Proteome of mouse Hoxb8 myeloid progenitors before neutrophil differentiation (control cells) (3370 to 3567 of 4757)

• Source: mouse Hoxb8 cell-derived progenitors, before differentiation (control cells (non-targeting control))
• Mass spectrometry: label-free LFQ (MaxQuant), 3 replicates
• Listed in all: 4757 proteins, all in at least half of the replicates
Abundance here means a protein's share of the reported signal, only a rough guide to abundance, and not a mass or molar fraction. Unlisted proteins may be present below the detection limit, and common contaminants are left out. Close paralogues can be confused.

• Platelet-activating factor acetylhydrolase 2, cytoplasmic (Pafah2) [28 ppm]
• Mitochondrial fission regulator 1-like (Mtfr1l) [28 ppm]
• Regulator of G-protein signaling 19 (Rgs19) [28 ppm]
• A-kinase anchor protein 10, mitochondrial (Akap10) [28 ppm]
• Origin recognition complex subunit 1 (Orc1) [28 ppm]
• Oxysterol-binding protein-related protein 2 (Osbpl2) [28 ppm]
• FUN14 domain-containing protein 2 (Fundc2) [28 ppm, detected in 2 of 3]
• Origin recognition complex subunit 6 (Orc6) [28 ppm, detected in 2 of 3]
• Neuroplastin (Nptn) [28 ppm]
• Protein phosphatase 1H (Ppm1h) [28 ppm]
• Early endosome antigen 1 (Eea1) [28 ppm]
• Protein FAM162A (Fam162a) [28 ppm]
• Ring finger protein 113A2 (Rnf113a2) [28 ppm]
• Erlin-1 (Erlin1) [28 ppm]
• Gamma-tubulin complex component 2 (Tubgcp2) [28 ppm]
• Vacuolar protein sorting-associated protein 16 homolog (Vps16) [28 ppm]
• Mediator of RNA polymerase II transcription subunit 23 (Med23) [28 ppm]
• Disabled homolog 2-interacting protein (Dab2ip) [28 ppm]
• Arginine/serine-rich coiled-coil protein 2 (Rsrc2) [28 ppm]
• Syndecan-1 (Sdc1) [28 ppm]
• Electrogenic aspartate/glutamate antiporter SLC25A13, mitochondrial (Slc25a13) [28 ppm]
• Kinetochore-associated protein 1 (Kntc1) [28 ppm]
• Golgin subfamily A member 3 (Golga3) [28 ppm]
• Acetyl-coenzyme A synthetase 2-like, mitochondrial (Acss1) [28 ppm]
• Inositol 1,4,5-trisphosphate-gated calcium channel ITPR1 (Itpr1) [28 ppm]
• Cell division cycle protein 23 homolog (Cdc23) [28 ppm]
• Trafficking protein particle complex subunit 13 (Trappc13) [28 ppm]
• Sialidase-1 (Neu1) [28 ppm]
• Rho GTPase-activating protein 6 (Arhgap6) [28 ppm]
• E3 UFM1-protein ligase 1 (Ufl1) [28 ppm]
• LIM domain-binding protein 1 (Ldb1) [28 ppm]
• Zinc finger protein 830 (Znf830) [28 ppm]
• Protein KTI12 homolog (Kti12) [28 ppm, detected in 2 of 3]
• Suppressor APC domain-containing protein 2 (Sapcd2) [28 ppm]
• Ethanolamine-phosphate cytidylyltransferase (Pcyt2) [28 ppm]
• A-kinase anchor protein 1, mitochondrial (Akap1) [28 ppm]
• Secernin-2 (Scrn2) [28 ppm]
• Lipase maturation factor 2 (Lmf2) [28 ppm]
• Proline dehydrogenase 1, mitochondrial (Prodh) [28 ppm]
• Maleylacetoacetate isomerase (Gstz1) [28 ppm]
• Zinc finger protein 971 (Zfp971) [28 ppm]
• Ataxin-3 (Atxn3) [28 ppm]
• Hepatocyte growth factor-regulated tyrosine kinase substrate (Hgs) [28 ppm]
• Alpha-endosulfine (Ensa) [28 ppm]
• Protein SAAL1 (Saal1) [28 ppm]
• Echinoderm microtubule-associated protein-like 3 (Eml3) [28 ppm]
• Integrin beta-3 (Itgb3) [28 ppm]
• Ubiquitin carboxyl-terminal hydrolase 25 (Usp25) [27 ppm]
• Serine/threonine-protein kinase WNK1 (Wnk1) [27 ppm]
• PDZ domain-containing protein 8 (Pdzd8) [27 ppm]
• DNA replication complex GINS protein SLD5 (Gins4) [27 ppm]
• Polyhomeotic-like protein 2 (Phc2) [27 ppm]
• Protein MON2 homolog (Mon2) [27 ppm]
• Unconventional prefoldin RPB5 interactor (Uri1) [27 ppm]
• Activator protein 4 (Tfap4) [27 ppm]
• GTP-binding protein (Ifi47) [27 ppm]
• Pre-mRNA-splicing factor SLU7 (Slu7) [27 ppm]
• Tetratricopeptide repeat protein 4 (Ttc4) [27 ppm]
• SLIT-ROBO Rho GTPase-activating protein 2 (Srgap2) [27 ppm]
• Torsin-1A-interacting protein 2 (Tor1aip2) [27 ppm]
• Trafficking protein particle complex subunit 5 (Trappc5) [27 ppm]
• 5-aminolevulinate synthase, non-specific, mitochondrial (Alas1) [27 ppm]
• BPTF-associated chromatin complex component 1 (Bacc1) [27 ppm]
• Cyclic AMP-dependent transcription factor ATF-2 (Atf2) [27 ppm]
• Upstream-binding protein 1 (Ubp1) [27 ppm]
• Evolutionarily conserved signaling intermediate in Toll pathway, mitochondrial (Ecsit) [27 ppm]
• Zinc finger protein 280C (Znf280c) [27 ppm]
• Mitochondrial inner membrane m-AAA protease component AFG3L1 (Afg3l1) [27 ppm]
• H/ACA ribonucleoprotein complex non-core subunit NAF1 (Naf1) [27 ppm]
• Integrator complex subunit 12 (Ints12) [27 ppm]
• Serine/Arginine-related protein 53 (Rsrc1) [27 ppm]
• NHL repeat-containing protein 2 (Nhlrc2) [27 ppm]
• L-2-hydroxyglutarate dehydrogenase, mitochondrial (L2hgdh) [27 ppm]
• Retinoid-inducible serine carboxypeptidase (Scpep1) [27 ppm]
• Cyclin-G-associated kinase (Gak) [27 ppm]
• Ceramide transfer protein (Cert1) [27 ppm]
• Trafficking protein particle complex subunit 11 (Trappc11) [27 ppm]
• DnaJ homolog subfamily C member 1 (Dnajc1) [27 ppm]
• Ribosome-releasing factor 2, mitochondrial (Gfm2) [27 ppm]
• E3 ubiquitin-protein ligase MARCHF5 (Marchf5) [27 ppm]
• Coiled-coil domain-containing protein 50 (Ccdc50) [27 ppm]
• Serine--tRNA ligase, mitochondrial (Sars2) [27 ppm]
• Secretory carrier-associated membrane protein 1 (Scamp1) [27 ppm]
• Histone-lysine N-methyltransferase NSD2 (Nsd2) [27 ppm]
• Transmembrane emp24 domain-containing protein 3 (Tmed3) [27 ppm]
• BTB/POZ domain-containing protein KCTD1 (Kctd1) [27 ppm, detected in 2 of 3]
• WASH complex subunit 1 (Washc1) [27 ppm]
• Vitamin K epoxide reductase complex subunit 1-like protein 1 (Vkorc1l1) [27 ppm]
• Phosphatidate cytidylyltransferase 2 (Cds2) [27 ppm]
• Mediator of RNA polymerase II transcription subunit 22 (Med22) [27 ppm]
• Vacuolar protein sorting-associated protein 33A (Vps33a) [27 ppm]
• SURP and G-patch domain-containing protein 1 (Sugp1) [27 ppm]
• Prostaglandin reductase-3 (Ptgr3) [27 ppm]
• Ribonuclease P protein subunit p30 (Rpp30) [27 ppm]
• Striatin-interacting protein 1 (Strip1) [27 ppm]
• Disks large homolog 1 (Dlg1) [27 ppm]
• Rho GTPase-activating protein 18 (Arhgap18) [27 ppm]
• Alanine--tRNA ligase, mitochondrial (Aars2) [27 ppm]
• Low density lipoprotein receptor adapter protein 1 (Ldlrap1) [27 ppm]
• N-lysine methyltransferase SMYD2 (Smyd2) [27 ppm, detected in 2 of 3]
• Signal transducer and transcription activator 6 (Stat6) [27 ppm]
• DENN domain-containing protein 10 (Dennd10) [27 ppm]
• Catenin alpha-1 (Ctnna1) [27 ppm]
• 3-oxoacyl-[acyl-carrier-protein] synthase, mitochondrial (Oxsm) [27 ppm]
• CUE domain-containing protein 2 (Cuedc2) [27 ppm]
• Thioredoxin domain-containing protein 15 (Txndc15) [27 ppm]
• Transcription initiation factor TFIID subunit 9 (Taf9/Taf9b) [27 ppm]
• NTF2-related export protein 1 (Nxt1/Nxt2) [27 ppm]
• Calcium/calmodulin-dependent protein kinase kinase 2 (Camkk2) [27 ppm]
• Rho family-interacting cell polarization regulator 1 (Ripor1) [27 ppm]
• Type II inositol 1,4,5-trisphosphate 5-phosphatase (Inpp5b) [26 ppm]
• Ashwin (Q922M7) [26 ppm]
• Golgi phosphoprotein 3 (Golph3) [26 ppm]
• 1,5-anhydro-D-fructose reductase (Akr1e2) [26 ppm]
• DNA methyltransferase 1-associated protein 1 (Dmap1) [26 ppm]
• RNA-binding protein with multiple splicing (Rbpms) [26 ppm]
• UPF0449 protein C19orf25 homolog (Q9D7E4) [26 ppm]
• PDZ and LIM domain protein 5 (Pdlim5) [26 ppm]
• Ragulator complex protein LAMTOR2 (Lamtor2) [26 ppm]
• Integrator complex subunit 11 (Ints11) [26 ppm]
• Mitogen-activated protein kinase kinase kinase kinase 4 (Map4k4) [26 ppm]
• Coiled-coil domain-containing protein 25 (Ccdc25) [26 ppm]
• N(4)-(beta-N-acetylglucosaminyl)-L-asparaginase (Aga) [26 ppm]
• DNA-directed RNA polymerase III subunit RPC6 (Polr3f) [26 ppm]
• Divergent protein kinase domain 2A (Dipk2a) [26 ppm]
• HAUS augmin-like complex subunit 1 (Haus1) [26 ppm]
• Serine hydrolase BPHL (Bphl) [26 ppm]
• Serine/threonine-protein kinase STK11 (Stk11) [26 ppm]
• BAG family molecular chaperone regulator 4 (Bag4) [26 ppm]
• Fidgetin-like protein 1 (Fignl1) [26 ppm, detected in 2 of 3]
• Golgi-associated PDZ and coiled-coil motif-containing protein (Gopc) [26 ppm]
• Triokinase/FMN cyclase (Tkfc) [26 ppm]
• Pseudouridylate synthase RPUSD2 (Rpusd2) [26 ppm]
• Protein LLP homolog (Llph) [26 ppm]
• Transcription factor COE1 (Ebf1/Ebf3) [26 ppm]
• Interferon-related developmental regulator 2 (Ifrd2) [26 ppm]
• ORM1-like protein 2 (Ormdl2) [26 ppm]
• DNA mismatch repair protein Mlh1 (Mlh1) [26 ppm]
• 5'-AMP-activated protein kinase catalytic subunit alpha-1 (Prkaa1) [26 ppm]
• Anaphase-promoting complex subunit 7 (Anapc7) [26 ppm]
• 3-ketodihydrosphingosine reductase (Kdsr) [26 ppm, detected in 2 of 3]
• Pyridoxine-5'-phosphate oxidase (Pnpo) [26 ppm]
• Remodeling and spacing factor 1 (Rsf1) [26 ppm]
• Mitochondrial potassium channel ATP-binding subunit (Abcb8) [26 ppm]
• 3-hydroxy-3-methylglutaryl-coenzyme A reductase (Hmgcr) [26 ppm]
• Decreased expression in renal and prostate cancer protein (Derpc) [26 ppm]
• Zinc finger C3HC-type protein 1 (Zc3hc1) [26 ppm]
• DNA (cytosine-5)-methyltransferase 3B (Dnmt3b) [26 ppm]
• ADP-ribosylation factor-like protein 8A (Arl8a) [26 ppm, detected in 2 of 3]
• CLIP-associating protein 2 (Clasp2) [26 ppm]
• Complex I intermediate-associated protein 30, mitochondrial (Ndufaf1) [26 ppm]
• N-myc-interactor (Nmi) [26 ppm]
• Integrator complex subunit 2 (Ints2) [25 ppm]
• Ubiquitin-like modifier-activating enzyme 5 (Uba5) [25 ppm]
• DENN domain-containing protein 4C (Dennd4c) [25 ppm]
• WW domain-binding protein 4 (Wbp4) [25 ppm]
• Dystonin (Dst) [25 ppm]
• Methylcrotonoyl-CoA carboxylase beta chain, mitochondrial (Mccc2) [25 ppm]
• Leucine carboxyl methyltransferase 1 (Lcmt1) [25 ppm]
• Large ribosomal subunit protein mL42 (Mrpl42) [25 ppm]
• Lysophosphatidylcholine acyltransferase 1 (Lpcat1) [25 ppm]
• Ribonuclease P protein subunit p38 (Rpp38) [25 ppm]
• Zinc finger CCCH type containing 7B (Zc3h7b) [25 ppm]
• 5'-deoxynucleotidase HDDC2 (Hddc2) [25 ppm]
• Neuroblastoma amplified sequence (Nbas) [25 ppm]
• E3 ubiquitin-protein ligase RMND5A (Rmnd5a) [25 ppm]
• Sec1 family domain-containing protein 2 (Scfd2) [25 ppm]
• DNA-directed RNA polymerase (Polr3a) [25 ppm]
• N(6)-adenosine-methyltransferase catalytic subunit METTL3 (Mettl3) [25 ppm]
• Mitochondrial adenyl nucleotide antiporter SLC25A24 (Slc25a24) [25 ppm]
• ETS-related transcription factor Elf-1 (Elf1) [25 ppm]
• Zinc finger CCCH domain-containing protein 14 (Zc3h14) [25 ppm]
• Eukaryotic initiation factor 4A-II (Eif4a2) [25 ppm]
• CST complex subunit CTC1 (Ctc1) [25 ppm]
• E3 ubiquitin-protein ligase listerin (Ltn1) [25 ppm]
• Ubiquinone biosynthesis O-methyltransferase, mitochondrial (Coq3) [25 ppm]
• PRKR-interacting protein 1 (Prkrip1) [25 ppm]
• Lysophosphatidylserine lipase ABHD12 (Abhd12) [25 ppm]
• E3 ubiquitin-protein ligase ZNF598 (Znf598) [25 ppm]
• Iron-responsive element-binding protein 2 (Ireb2) [25 ppm]
• Transmembrane protein 209 (Tmem209) [25 ppm]
• Transmembrane protein 160 (Tmem160) [25 ppm]
• Equilibrative nucleoside transporter 1 (Slc29a1) [25 ppm]
• Citron Rho-interacting kinase (Cit) [25 ppm]
• BRISC complex subunit Abraxas 2 (Abraxas2) [25 ppm]
• Sin3 histone deacetylase corepressor complex component SDS3 (Suds3) [25 ppm]
• Protein unc-45 homolog A (Unc45a) [25 ppm]
• Integrator complex assembly factor WDR73 (Wdr73) [25 ppm]
• Asnsd1 upstream reading frame (Asdurf) [25 ppm]
• Tether containing UBX domain for GLUT4 (Aspscr1) [25 ppm]
• N-acetyltaurine hydrolase (Pter) [25 ppm]
• Glycogen synthase kinase-3 alpha (Gsk3a) [25 ppm]
• Tubulin-specific chaperone E (Tbce) [25 ppm]
• General transcription and DNA repair factor IIH helicase/translocase subunit XPB (Ercc3) [25 ppm]
• tRNA (guanine-N(7)-)-methyltransferase non-catalytic subunit WDR4 (Wdr4) [25 ppm]
• Large ribosomal subunit protein mL48 (Mrpl48) [25 ppm]
• Calcineurin subunit B type 1 (Ppp3r1) [25 ppm, detected in 2 of 3]
• Protein virilizer homolog (Virma) [25 ppm]